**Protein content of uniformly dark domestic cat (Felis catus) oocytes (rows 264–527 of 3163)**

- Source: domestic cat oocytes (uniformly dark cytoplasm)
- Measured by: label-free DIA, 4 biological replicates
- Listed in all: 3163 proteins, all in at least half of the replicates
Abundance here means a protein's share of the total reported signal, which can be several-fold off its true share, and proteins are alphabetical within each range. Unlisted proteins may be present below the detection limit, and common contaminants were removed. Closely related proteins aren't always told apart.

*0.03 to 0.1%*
symbol,protein_name
A0A5F5XZ03,NACHT domain-containing protein
A0A5F5Y1E1,Sulfurtransferase
A1BG,Alpha-1-B glycoprotein
ACLY,ATP-citrate synthase
ACO1,Cytoplasmic aconitate hydratase
ACP1,Low molecular weight phosphotyrosine protein phosphatase
ACTR2,Actin-related protein 2
AK2,"Adenylate kinase 2, mitochondrial"
ALDH4A1,Multifunctional fusion protein
ARHGDIA,Rho GDP-dissociation inhibitor 1
ATAD1,Outer mitochondrial transmembrane helix translocase
ATP5MG,"ATP synthase F(0) complex subunit g, mitochondrial"
ATP6V0D1,V-type proton ATPase subunit
BANF1,Barrier-to-autointegration factor
BPGM,Phosphoglycerate mutase
CAPZA1,F-actin-capping protein subunit alpha
CBR4,3-oxoacyl-[acyl-carrier-protein] reductase
CCT7,T-complex protein 1 subunit eta
COX5B,"Cytochrome c oxidase subunit 5B, mitochondrial"
CTSC,Dipeptidyl peptidase 1
CTSD,Cathepsin D
CYB5R3,NADH-cytochrome b5 reductase
DLAT,Dihydrolipoamide acetyltransferase component of pyruvate dehydrogenase complex
DNAJA3,"DnaJ homolog subfamily A member 3, mitochondrial"
DNPEP,Aspartyl aminopeptidase
ECI1,"Enoyl-CoA delta isomerase 1, mitochondrial"
EEF2,Elongation factor 2
ERP44,Endoplasmic reticulum resident protein 44
FABP5,Fatty acid binding protein 5
FBLN1,Fibulin-1
FGD4,Dynamin-1-like protein
FSCN1,Fascin
GLOD4,Glyoxalase domain-containing protein 4
GNA13,G protein subunit alpha 13
GPI,Glucose-6-phosphate isomerase
GSTP1,glutathione transferase
H2AZ2,Histone H2A
HNRNPA3,Heterogeneous nuclear ribonucleoprotein A3
HNRNPAB,Heterogeneous nuclear ribonucleoprotein A/B
HSD17B4,Peroxisomal multifunctional enzyme type 2
HSPH1,Heat shock protein 105 kDa
IGF2BP3,Insulin like growth factor 2 mRNA binding protein 3
ISOC1,Isochorismatase domain-containing protein 1
IVD,"Isovaleryl-CoA dehydrogenase, mitochondrial"
LANCL1,Glutathione S-transferase LANCL1
LDHB,L-lactate dehydrogenase
LMAN2,"Lectin, mannose binding 2"
LMNA,Prelamin-A/C
LOC101081808,"Cytochrome c oxidase subunit 5A, mitochondrial"
LOC101089059,ADP-ribosylation factor
LONP1,"Lon protease homolog, mitochondrial"
LSM1,U6 snRNA-associated Sm-like protein LSm1
LSM14B,LSM family member 14B
M3W5U9,Piwi like RNA-mediated gene silencing 3
M3W8Q7,"Glutamate dehydrogenase 1, mitochondrial"
M6PR,Cation-dependent mannose-6-phosphate receptor
MICOS13,MICOS complex subunit MIC13
MMUT,"Methylmalonyl-CoA mutase, mitochondrial"
MYO6,Unconventional myosin-VI
NADK2,"NAD kinase 2, mitochondrial"
NAP1L1,Nucleosome assembly protein 1 like 1
NASP,Nuclear autoantigenic sperm protein
NAXD,ATP-dependent (S)-NAD(P)H-hydrate dehydratase
NCL,Nucleolin
NCLN,Nicalin
NEDD8,Ubiquitin-like protein NEDD8
NIPSNAP1,Nipsnap homolog 1
NIT2,Omega-amidase NIT2
OGDH,2-oxoglutarate dehydrogenase complex component E1
OPA1,"Dynamin-like GTPase OPA1, mitochondrial"
OTUB1,Ubiquitin thioesterase
PAFAH1B2,Platelet-activating factor acetylhydrolase IB subunit alpha2
PDCD5,Programmed cell death protein 5
PGAM1,Phosphoglycerate mutase
PGD,"6-phosphogluconate dehydrogenase, decarboxylating"
PHB2,Prohibitin
PKM,Pyruvate kinase PKM
PPID,Peptidyl-prolyl cis-trans isomerase D
PRPS1,ribose-phosphate diphosphokinase
PSMA1,Proteasome subunit alpha type
RAB18,Ras-related protein Rab-18
RAB21,Ras-related protein Rab-21
RAP2C,Ras-related protein Rap-2
RBMX,RNA binding motif protein X-linked
RBP1,Retinol binding protein 1
RCN2,Reticulocalbin-2
RPL12,Large ribosomal subunit protein uL11
RPL23A,Large ribosomal subunit protein uL23
RPS28,Small ribosomal subunit protein eS28
SEC22B,Vesicle-trafficking protein SEC22b
SET,SET nuclear proto-oncogene
SKP1,S-phase kinase-associated protein 1
SMS,Spermine synthase
SRSF3,Serine/arginine-rich splicing factor 3
TAGLN2,Transgelin
TCP1,T-complex protein 1 subunit alpha
TFG,Trafficking from ER to golgi regulator
THOP1,Thimet oligopeptidase
TMED9,Transmembrane p24 trafficking protein 9
TOMM70,Mitochondrial import receptor subunit TOM70
TSFM,"Elongation factor Ts, mitochondrial"
TXNDC12,Thioredoxin domain-containing protein 12
UBE2D2,Ubiquitin conjugating enzyme E2 D3
UCHL3,Ubiquitin carboxyl-terminal hydrolase
UGGT1,UDP-glucose ceramide glucosyltransferase-like 1
VAPA,Vesicle-associated membrane protein-associated protein A
ZP4,Zona pellucida sperm-binding protein 4

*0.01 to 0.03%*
gene,description
A0A337SA21,Ig-like domain-containing protein
ABHD10,"Palmitoyl-protein thioesterase ABHD10, mitochondrial"
ACADS,"Short-chain specific acyl-CoA dehydrogenase, mitochondrial"
ACTN4,Actinin alpha 4
ACTR1B,Beta-centractin
ACTR3,Actin related protein 3
AFG3L2,AFG3 like matrix AAA peptidase subunit 2
AK4,"Adenylate kinase 4, mitochondrial"
AKR1A1,Aldo-keto reductase family 1 member A1
ALDH1A1,aldehyde dehydrogenase (NAD(+))
ALDH1B1,aldehyde dehydrogenase (NAD(+))
ANP32A,Acidic leucine-rich nuclear phosphoprotein 32 family member
ANXA2,Annexin
ANXA4,Annexin
APMAP,Adipocyte plasma membrane-associated protein
APOO,MICOS complex subunit
ARPC3,Actin-related protein 2/3 complex subunit 3
ARPC4,Actin-related protein 2/3 complex subunit 4
ARPC5,Actin-related protein 2/3 complex subunit 5
ATP6V0A1,V-type proton ATPase subunit a
BCS1L,Mitochondrial chaperone BCS1
BLMH,Bleomycin hydrolase
BNIP1,BCL2 interacting protein 1
CAND1,Cullin associated and neddylation dissociated 1
CARHSP1,Calcium regulated heat stable protein 1
CHCHD3,Coiled-coil-helix-coiled-coil-helix domain containing 3
CISD1,CDGSH iron-sulfur domain-containing protein 2
CLTA,Clathrin light chain
COASY,Bifunctional coenzyme A synthase
COPB1,Coatomer subunit beta
COPG1,Coatomer subunit gamma
COQ9,Ubiquinone biosynthesis protein
CUTA,Protein CutA
DCAKD,Dephospho-CoA kinase domain-containing protein
DCXR,L-xylulose reductase
DSTN,"Destrin, actin depolymerizing factor"
DYNC1H1,Cytoplasmic dynein 1 heavy chain 1
ECH1,"Delta(3,5)-Delta(2,4)-dienoyl-CoA isomerase, mitochondrial"
ECHS1,"Enoyl-CoA hydratase, mitochondrial"
ERLIN2,Erlin
ESD,S-formylglutathione hydrolase
FTL,Ferritin light chain
G6PD,Glucose-6-phosphate 1-dehydrogenase
GBE1,"1,4-alpha-glucan-branching enzyme"
GLO1,Lactoylglutathione lyase
GLRX3,Glutaredoxin-3
GNG12,Guanine nucleotide-binding protein subunit gamma
GOT1,Aspartate aminotransferase
GUSB,Beta-glucuronidase
H1-1,"H1.1 linker histone, cluster member"
HIBCH,3-hydroxyisobutyryl-CoA hydrolase
HNRNPH1,Heteroous nuclear ribonucleoprotein H1
HNRNPU,Heterogeneous nuclear ribonucleoprotein U
HSD11B2,11-beta-hydroxysteroid dehydrogenase type 2
HSPA4,Heat shock 70 kDa protein 4
IDH3B,Isocitrate dehydrogenase
IGF2BP2,Insulin-like growth factor 2 mRNA-binding protein 2
ILVBL,2-hydroxyacyl-CoA lyase 2
ISOC2,Isochorismatase domain containing 2
LCP1,Lymphocyte cytosolic protein 1
LDHA,L-lactate dehydrogenase
LOC101086605,Procathepsin L
LOC101098145,Dehydrogenase/reductase 4
LOC101098453,Guanine nucleotide-binding protein G(s) subunit alpha
LRRC59,Leucine-rich repeat-containing protein 59
LSM2,U6 snRNA-associated Sm-like protein LSm2
LSM4,U6 snRNA-associated Sm-like protein LSm4
LSM7,U6 snRNA-associated Sm-like protein LSm7
MAPRE2,Microtubule-associated protein RP/EB family member 2
MCAM,Cell surface glycoprotein MUC18
MCM6,DNA replication licensing factor MCM6
MCU,Calcium uniporter protein
MESD,LRP chaperone MESD
MLEC,Malectin
MPC2,Mitochondrial pyruvate carrier
MT-CO2,Cytochrome c oxidase subunit 2
MTAP,S-methyl-5'-thioadenosine phosphorylase
MTHFS,5-formyltetrahydrofolate cyclo-ligase
MYH9,Myosin-9
MYL12A,Myosin light chain 12A
MYL6,Myosin light polypeptide 6
NANS,N-acetylneuraminate-9-phosphate synthase
NAPA,NSF attachment protein alpha
NDUFA4,Cytochrome c oxidase subunit NDUFA4
NSFL1C,NSFL1 cofactor p47
NUDC,Nuclear migration protein nudC
NUTF2,Nuclear transport factor 2
PCBP1,Poly(rC) binding protein 1
PCBP2,Poly(rC) binding protein 2
PFDN1,Prefoldin subunit 1
PFDN2,Prefoldin subunit 2
PFN2,Profilin
PGRMC1,Membrane-associated progesterone receptor component 1
PITHD1,PITH domain-containing protein 1
PITRM1,"Presequence protease, mitochondrial"
PLS3,Plastin-3
PLXNA1,Plexin A1
PMPCB,Mitochondrial-processing peptidase subunit beta
PNPLA3,Sorting and assembly machinery component 50 homolog
PODXL,Podocalyxin
PPP2R1A,Protein phosphatase 2 scaffold subunit Aalpha
PPP3R1,CB1 cannabinoid receptor-interacting protein 1
PSMC6,26S proteasome regulatory subunit 10B
PSMD12,26S proteasome non-ATPase regulatory subunit 12
RAB10,small monomeric GTPase
RACK1,Small ribosomal subunit protein RACK1
RAP1B,small monomeric GTPase
RARS1,"Arginine--tRNA ligase, cytoplasmic"
RHOA,Ras homolog family member A
RMDN1,Regulator of microtubule dynamics protein 1
RMDN3,Regulator of microtubule dynamics protein 3
RPL10A,Ribosomal protein
RPL13,60S ribosomal protein L13
RPL14,Large ribosomal subunit protein eL14
RPL27,60S ribosomal protein L27
RPL27A,Large ribosomal subunit protein uL15
RPL4,Large ribosomal subunit protein uL4
RPL6,60S ribosomal protein L6
RPL7,Large ribosomal subunit protein uL30
RPN1,Dolichyl-diphosphooligosaccharide--protein glycosyltransferase subunit 1
RPN2,Dolichyl-diphosphooligosaccharide--protein glycosyltransferase subunit 2
RPS16,Small ribosomal subunit protein uS9
RPS18,Small ribosomal subunit protein uS13
RPS25,40S ribosomal protein S25
RPS3,Small ribosomal subunit protein uS3
RPS4X,Small ribosomal subunit protein eS4
RPS8,40S ribosomal protein S8
RPSA,Small ribosomal subunit protein uS2
SAR1A,small monomeric GTPase
SDF2,Stromal cell derived factor 2
SDF2L1,Stromal cell derived factor 2 like 1
SERPINB6,Serpin B6
SFXN1,Sidoreflexin
SH3BGRL3,SH3 domain-binding glutamic acid-rich-like protein 3
SH3GL2,"SH3 domain containing GRB2 like 2, endophilin A1"
SPR,Sepiapterin reductase
SRSF1,Serine/arginine-rich splicing factor 1
SUB1,Activated RNA polymerase II transcriptional coactivator p15
SUCLA2,Succinate--CoA ligase
TACC3,Transforming acidic coiled-coil containing protein 3
TIMM13,Mitochondrial import inner membrane translocase subunit
TIMM44,Mitochondrial import inner membrane translocase subunit TIM44
TIMM50,Mitochondrial import inner membrane translocase subunit TIM50
TIMM8A,Mitochondrial import inner membrane translocase subunit
TMX1,Thioredoxin-related transmembrane protein 1
TMX4,Thioredoxin related transmembrane protein 4
TPM1,Tropomyosin 1
TRAP1,"Heat shock protein 75 kDa, mitochondrial"
TSN,Translin
TXN,Thioredoxin
TXNDC17,Thioredoxin domain-containing protein 17
UBE2V2,UBC core domain-containing protein
VAMP3,Vesicle associated membrane protein 3
VAT1,Synaptic vesicle membrane protein VAT-1 homolog
VPS26A,"VPS26, retromer complex component A"
VPS35,Vacuolar protein sorting-associated protein 35
YWHAQ,14-3-3 protein theta